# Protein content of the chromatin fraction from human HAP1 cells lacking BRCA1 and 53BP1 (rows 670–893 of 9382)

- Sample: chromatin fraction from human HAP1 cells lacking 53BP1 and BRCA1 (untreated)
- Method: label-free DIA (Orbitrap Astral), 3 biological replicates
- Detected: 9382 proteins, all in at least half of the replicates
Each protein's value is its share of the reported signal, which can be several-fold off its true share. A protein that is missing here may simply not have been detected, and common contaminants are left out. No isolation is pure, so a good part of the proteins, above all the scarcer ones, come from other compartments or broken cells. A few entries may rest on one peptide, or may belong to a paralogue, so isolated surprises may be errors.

| Gene name | Amount (ppm) | Known location |
| --- | --- | --- |
| GSPT1/GSPT2 | 250 |  |
| MARCKSL1 | 250 | cytoplasm and cytoskeleton |
| ACTR3/ACTR3B | 250 | cytoplasm and cytoskeleton |
| USP5 | 250 | cytoplasm and stress granule |
| SEC61A1 | 250 | endoplasmic reticulum |
| SPTBN1 | 250 | cytoplasm and cytoskeleton |
| PAFAH1B3 | 250 | cytoplasm |
| ZNF326 | 250 | nucleus |
| GRSF1 | 250 | mitochondrion and cytoplasm |
| LARP1 | 250 | cytoplasm and cytoplasmic granule |
| CLTA | 250 | cytoplasmic vesicle membrane and membrane |
| PDHA1 | 250 | mitochondrion |
| STT3A | 250 | endoplasmic reticulum |
| BAZ1B | 250 | nucleus |
| PSPC1 | 250 | nucleus and nucleolus |
| VDAC3 | 250 | mitochondrion and membrane |
| ERP44 | 250 | endoplasmic reticulum |
| DEK | 250 | nucleus |
| SLC3A2 | 240 | apical cell membrane and cell membrane |
| PEG10 | 240 | extracellular vesicle membrane and cytoplasm |
| ARCN1 | 240 | cytoplasm and Golgi |
| SUMO2 | 240 | nucleus and pml body |
| BLVRB | 240 | cytoplasm |
| MYL6 | 240 |  |
| DUSP15 | 240 | cytoplasm and cell membrane |
| BLVRA | 240 | cytoplasm and cytosol |
| SMC1A | 240 | nucleus and chromosome |
| TFAM | 240 | mitochondrion |
| CHMP4B | 240 | cytoplasm and cytosol |
| PSMD6 | 240 |  |
| FXR1/FXR2/FMR1 | 240 | cytoplasm and cytoplasmic ribonucleoprotein granule |
| CSK | 240 | cytoplasm and cell membrane |
| CCAR2 | 240 | nucleus and cytoplasm |
| PELP1 | 240 | nucleus and nucleolus |
| SLC1A5 | 240 | cell membrane and melanosome |
| SNX3/SNX12 | 240 | early endosome and cytoplasmic vesicle |
| VARS1 | 240 |  |
| IQGAP1 | 240 | cell membrane and nucleus |
| G6PD | 240 | cytoplasm and cytosol |
| PSMD11 | 240 | nucleus and cytoplasm |
| PYCR1 | 240 | mitochondrion |
| VPS29 | 240 | cytoplasm and membrane |
| HDLBP | 240 | cytoplasm and nucleus |
| NUDT5 | 240 | nucleus |
| SNRPA | 240 | nucleus |
| TSN | 240 | cytoplasm and nucleus |
| CHD4 | 240 | nucleus and cytoplasm |
| PNP | 240 | cytoplasm |
| ANP32E | 240 | cytoplasm and nucleus |
| MOB1B/MOB1A | 240 | cytoplasm and nucleus |
| TNPO2/TNPO1 | 240 | cytoplasm and nucleus |
| PSMC1 | 240 | cytoplasm and nucleus |
| GATAD2A | 240 | nucleus and chromosome |
| NAT10 | 240 | nucleus and nucleolus |
| CSTB | 240 | cytoplasm and nucleus |
| PSMD13 | 240 |  |
| PSMC6 | 230 | cytoplasm and nucleus |
| ATP1A1/ATP1A3 | 230 | cell membrane and basolateral cell membrane |
| MIF | 230 | secreted and cytoplasm |
| ATP8A2 | 230 | membrane and Golgi |
| ZYX | 230 | cytoplasm and cytoskeleton |
| SRSF5 | 230 | nucleus |
| EDF1 | 230 | cytoplasm and nucleus |
| ZRANB2 | 230 | nucleus |
| STK25/STK26/STK24 | 230 | cytoplasm and Golgi |
| PFAS | 230 | cytoplasm |
| PRPF4 | 230 | nucleus |
| H1-10 | 230 | nucleus and chromosome |
| SEPTIN6/SEPTIN8/SEPTIN11 | 230 | cytoplasm and cytoskeleton |
| ALDH9A1 | 230 | cytoplasm and cytosol |
| NUP133 | 230 | nucleus and nuclear pore complex |
| LSM6 | 230 | cytoplasm and nucleus |
| IDH2 | 230 | mitochondrion |
| ABCE1 | 230 | cytoplasm and mitochondrion |
| TOP2B | 230 | nucleus and nucleolus |
| ATXN2L | 230 | membrane and cytoplasm |
| MSN | 230 | cell membrane and cytoplasm |
| GATAD2B | 230 | nucleus and chromosome |
| NUP205 | 230 | nucleus and nuclear pore complex |
| ACIN1 | 230 | nucleus and nucleoplasm |
| OGT | 230 | nucleus and cytoplasm |
| TMED7 | 230 | endoplasmic reticulum and Golgi |
| NPM3 | 230 | nucleus and nucleolus |
| APMAP | 230 | membrane |
| CDC5L | 230 | nucleus and cytoplasm |
| PSMB5 | 230 | cytoplasm and nucleus |
| ATP5IF1 | 230 | mitochondrion |
| SMAP | 230 |  |
| CTSC | 230 | lysosome |
| TRMT112 | 230 | nucleus and nucleoplasm |
| DLD | 230 | mitochondrion and nucleus |
| TARS1 | 230 | cytoplasm |
| FHL1 | 230 | cytoplasm and nucleus |
| ASNS | 230 |  |
| TTLL12 | 220 | cytoplasm and midbody |
| PPP2CB/PPP2CA | 220 | cytoplasm and nucleus |
| ZNF207 | 220 | nucleus and chromosome |
| PSMB1 | 220 | cytoplasm and nucleus |
| SRSF10 | 220 | nucleus and cytoplasm |
| COX5B | 220 | mitochondrion |
| MAP2K1 | 220 | cytoplasm and cytoskeleton |
| PSME3 | 220 | nucleus and cytoplasm |
| PSMC2 | 220 | cytoplasm |
| EIF2S2 | 220 | cytoplasm and cytosol |
| SARS1 | 220 | cytoplasm and nucleus |
| HYOU1 | 220 | endoplasmic reticulum |
| EIF5 | 220 | cytoplasm |
| NOMO3/NOMO1 | 220 | endoplasmic reticulum |
| GET3 | 220 | cytoplasm and endoplasmic reticulum |
| PMPCB/UQCRC1 | 220 | mitochondrion |
| AP2A2/AP2A1 | 220 | cell membrane and membrane |
| NSFL1C | 220 | nucleus and Golgi |
| XRN2 | 220 | nucleus and nucleolus |
| DYNLL1 | 220 | cytoplasm and cytoskeleton |
| GRAMD1C | 220 | endoplasmic reticulum and cell membrane |
| MTDH | 220 | endoplasmic reticulum and nucleus |
| NOC3L | 220 | nucleus and nucleolus |
| EIF3A | 220 | cytoplasm |
| ECI1 | 220 | mitochondrion |
| VPS4B/FIGNL1/VPS4A | 220 | late endosome membrane |
| COPB2 | 220 | cytoplasm and cytosol |
| KRT8/VIM/DES/… | 220 | cytoplasm and nucleus |
| ACTG2/ACTA1 | 220 | cytoplasm and cytoskeleton |
| FDXR | 220 | mitochondrion |
| RPS27L | 220 |  |
| FABP5 | 220 | cytoplasm and nucleus |
| NPEPPS | 220 | cytoplasm and cytosol |
| BUB3 | 220 | nucleus and chromosome |
| CBS | 220 | cytoplasm and nucleus |
| SUCLG1 | 220 | mitochondrion |
| MTA1 | 220 | nucleus and cytoplasm |
| MT-CO2 | 210 | mitochondrion |
| RRS1 | 210 | nucleus and nucleolus |
| NDUFV2 | 210 | mitochondrion |
| ELOC | 210 | nucleus |
| DNAJB11 | 210 | endoplasmic reticulum |
| RAB14 | 210 | recycling endosome and early endosome membrane |
| GNL3 | 210 | nucleus and nucleolus |
| SLC25A6 | 210 | mitochondrion and membrane |
| JPT1 | 210 | nucleus and cytoplasm |
| EIF3I | 210 | cytoplasm |
| HSPA4L | 210 | cytoplasm and nucleus |
| UBE2L3 | 210 | nucleus and cytoplasm |
| EIF3L | 210 | cytoplasm |
| FANCI | 210 | nucleus and cytoplasm |
| ACAT2 | 210 | cytoplasm and cytosol |
| TRA2A | 210 | nucleus |
| RRM1 | 210 | cytoplasm |
| CDK2 | 210 | cytoplasm and cytoskeleton |
| ERC1 | 210 | cytoplasm and cytoskeleton |
| MYDGF | 210 | secreted and endoplasmic reticulum |
| SNRNP40 | 210 | nucleus |
| CSTF2 | 210 | nucleus |
| TNPO1 | 210 | cytoplasm and nucleus |
| ITPA | 210 | cytoplasm |
| CPSF7 | 210 | nucleus and cytoplasm |
| DTYMK | 210 |  |
| HARS1/HARS2 | 210 | cytoplasm |
| EPRS1 | 210 | cytoplasm and cytosol |
| PPT1 | 210 | lysosome and secreted |
| SMARCA4 | 210 | nucleus |
| GLUD1/GLUD2 | 210 | mitochondrion and endoplasmic reticulum |
| CYP51A1 | 210 | endoplasmic reticulum and microsome membrane |
| DNAJA2 | 210 | membrane |
| ABCF1 | 210 | cytoplasm and nucleus |
| TUBA3E | 210 | cytoplasm and cytoskeleton |
| HSD17B12 | 210 | endoplasmic reticulum |
| EMG1 | 210 | nucleus and nucleolus |
| PSPH | 210 | cytoplasm and cytosol |
| CDC37 | 210 | cytoplasm |
| MAP2K2/MAP2K1 | 210 | cytoplasm and membrane |
| VRK1 | 210 | nucleus and cytoplasm |
| CLPX | 200 | mitochondrion |
| LSM3 | 200 | nucleus |
| SORD | 200 | mitochondrion and cell projection |
| CFAP20 | 200 | nucleus and cytoplasm |
| CIAPIN1 | 200 | cytoplasm and nucleus |
| PCNP | 200 | nucleus |
| DBN1 | 200 | cytoplasm and cell projection |
| NDUFB10 | 200 | mitochondrion |
| U2SURP | 200 | nucleus |
| CDV3 | 200 | cytoplasm |
| DNAJC9 | 200 | nucleus and cytoplasm |
| BTF3L4 | 200 |  |
| SCRIB/LRRC1 | 200 | cell membrane and cell junction |
| EIF3K | 200 | nucleus and cytoplasm |
| AKAP17A | 200 | nucleus |
| PLK1 | 200 | nucleus and chromosome |
| CDC42 | 200 | cell membrane and cytoplasm |
| DAZAP1 | 200 | cytoplasm and nucleus |
| NES | 200 |  |
| TIAL1 | 200 | nucleus and cytoplasm |
| KLC1/KLC2 | 200 | cell projection and growth cone |
| RAB3D/RAB3A/RAB3B/… | 200 | cell membrane |
| HMGCS1 | 200 | cytoplasm |
| AP2M1 | 200 | cell membrane and membrane |
| WARS1 | 200 | cytoplasm |
| SF3B4 | 200 | nucleus |
| PPAT | 200 |  |
| RPRD1B | 200 | nucleus |
| PLS3 | 200 | cytoplasm |
| NUP153 | 200 | nucleus and nuclear pore complex |
| CALM1/CALM2/CALM3 | 200 | cytoplasm and cytoskeleton |
| LTA4H | 200 | cytoplasm |
| ACTL6A | 200 | nucleus |
| CHD3/CHD4 | 200 | nucleus and pml body |
| TPR | 200 | nucleus and nuclear pore complex |
| GTPBP4 | 200 | nucleus and nucleolus |
| PGM3 | 200 |  |
| ENSA | 200 | cytoplasm |
| DYNLRB1 | 200 | cytoplasm and cytoskeleton |
| RBM39 | 200 | nucleus |
| SMARCA2/SMARCA4 | 200 | nucleus |
| ARL1 | 200 | Golgi and membrane |
| NUCKS1 | 200 | nucleus and chromosome |
| CAPZB | 200 | cytoplasm and cytoskeleton |
| ACTN1 | 200 | cytoplasm and cytoskeleton |
| EPB41/EPB41L1 | 190 | cytoplasm and cytoskeleton |
| PSMD14 | 190 |  |
| FAF2 | 190 | cytoplasm and lipid droplet |
| STAG2 | 190 | nucleus and chromosome |
| PLP2 | 190 | membrane |
| PMPCA | 190 | mitochondrion |
| CCDC124 | 190 | cytoplasm and cytoskeleton |